== RPS12 Small ribosomal subunit protein uS12m in Arabidopsis thaliana [P92532] ==

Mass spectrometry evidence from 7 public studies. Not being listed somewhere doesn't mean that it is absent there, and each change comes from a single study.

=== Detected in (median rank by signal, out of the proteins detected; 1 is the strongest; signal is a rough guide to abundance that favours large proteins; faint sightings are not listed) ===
- embryo  rank 1100 of 1900 (1 study)
- root  rank 2100 of 5700 (2 studies, 990 to 3200)
- whole plant  rank 2800 of 8500 (2 studies, 1900 to 3800)
- mature pollen  rank 2000 of 3700 (1 study)
- seedling  rank 4000 of 6100 (1 study)

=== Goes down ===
- nitrogen starvation vs control with nitrogen, in atg7 knockout, in Arabidopsis thaliana plants: 1.6-fold (n=4)